**Gallus gallus NP_001007949.1 – alpha-centractin**

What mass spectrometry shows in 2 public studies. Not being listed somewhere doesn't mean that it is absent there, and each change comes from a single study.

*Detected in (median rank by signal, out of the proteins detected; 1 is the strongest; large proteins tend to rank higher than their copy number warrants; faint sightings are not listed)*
DF-1 cells  no. 210 of 2800 (1 study)
DF-1 cells (Gallus gallus with Infectious bursal disease virus)  no. 330 of 2900 (1 study)
egg tooth  no. 420 of 1400 (1 study)
upper beak epithelium  no. 470 of 1500 (1 study)